== tpt1 (Translationally-controlled tumor protein homolog), Danio rerio [Q9DGK4] ==

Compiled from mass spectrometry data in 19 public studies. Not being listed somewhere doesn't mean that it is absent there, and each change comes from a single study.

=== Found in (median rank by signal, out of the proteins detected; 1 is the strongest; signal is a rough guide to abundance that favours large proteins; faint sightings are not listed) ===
- endothelial cells — #85 of 2000 (1 study)
- brain — #65 of 800 (1 study)
- embryo — #140 of 3800 (3 studies, 52 to 240)
- larval trunk — #220 of 5700 (1 study)
- retina — #180 of 1300 (1 study)
- larva — #180 of 1300 (3 studies, 150 to 570)
- PAC2 cells — #400 of 6400 (1 study)
- sperm — #340 of 4700 (1 study)
- liver — #290 of 3000 (2 studies, 260 to 330)
- eye — #320 of 2700 (1 study)
- atrium — #480 of 5300 (1 study)
- ventricle — #510 of 5000 (1 study)
- testis — #250 of 1100 (1 study)
- heart atrium — #380 of 830 (1 study)
- gastrointestinal tract — #660 of 1700 (1 study)

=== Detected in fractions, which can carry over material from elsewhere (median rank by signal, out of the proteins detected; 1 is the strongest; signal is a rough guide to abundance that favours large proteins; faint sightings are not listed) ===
- lens, cortex — #46 of 1600 (1 study)
- lens, nucleus — #65 of 1500 (1 study)

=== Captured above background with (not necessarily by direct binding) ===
- BONCAT (DBCO-agarose click) pull-downs from whole zebrafish larvae | AHA-labeled (4 mM, 48 h) vs unlabeled control | 5.1-fold (n=3)